== Heat shock 70 kDa protein 4 (HSPA4), Macaca mulatta ==

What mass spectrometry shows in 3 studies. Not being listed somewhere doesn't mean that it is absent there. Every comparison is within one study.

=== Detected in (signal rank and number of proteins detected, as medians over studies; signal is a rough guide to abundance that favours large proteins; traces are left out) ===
* pituitary gland — #470 of 7200 (1 study)
* hypothalamus — #470 of 6100 (1 study)
* hippocampus — #490 of 5800 (1 study)
* adrenal gland — #550 of 7100 (1 study)
* supramarginal gyrus — #520 of 6200 (1 study)
* superior temporal gyrus — #520 of 6000 (1 study)
* frontal pole — #560 of 6000 (1 study)
* ovary — #580 of 4400 (1 study)
* stomach — #760 of 6600 (1 study)
* fallopian tube — #760 of 6400 (1 study)
* duodenum — #730 of 5900 (1 study)
* seminal plasma — #400 of 1600 (1 study)
* thymus — #850 of 6800 (1 study)
* cecum — #830 of 6500 (1 study)
* aortic arch — #720 of 4800 (1 study)
* uterus — #730 of 4800 (1 study)
* carotid artery — #710 of 4500 (1 study)
* spleen — #950 of 6400 (1 study)
* ileocecum — #880 of 5300 (1 study)
* thyroid gland — #860 of 5000 (1 study)
* kidney — #970 of 5900 (1 study)
* femoral artery — #760 of 3500 (1 study)
* femoral vein — #800 of 3300 (1 study)
* skeletal muscle — #660 of 2000 (1 study)
* entorhinal cortex — #520 of 1300 (1 study)
* primary visual cortex — #550 of 1200 (1 study)
* facial skin — #930 of 3400 (1 study)
* skin of back — #1200 of 5300 (1 study)
* lung — #1300 of 6200 (1 study)
* liver — #1300 of 4900 (1 study)
* pancreas — #1400 of 5300 (1 study)
* dorsolateral prefrontal cortex — #640 of 1100 (1 study)
* heart — #1200 of 3300 (1 study)

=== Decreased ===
* elderly (23-27 years) vs juvenile (3 years) — ovary of female rhesus macaques — 2.2× (n=4)